Title: Ixodes ricinus A0A0K8R9H0, Complex I-B17

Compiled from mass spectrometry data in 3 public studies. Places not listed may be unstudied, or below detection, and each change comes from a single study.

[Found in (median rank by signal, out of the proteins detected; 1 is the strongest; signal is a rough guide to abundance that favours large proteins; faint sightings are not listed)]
midgut	rank 240 of 820 (3 studies, 120 to 540)

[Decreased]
midgut of Ixodes ricinus nymphs; fully fed vs unfed: 2.4x (n=3)
midgut of adult female Ixodes ricinus ticks; 5 days of feeding vs unfed: 2.8x (n=3)
midgut of adult female Ixodes ricinus ticks; 6 days after detachment vs unfed: 3.5x (n=3)
midgut of adult female Ixodes ricinus ticks; 11 days after detachment vs unfed: quantified only in Unfed (n=3)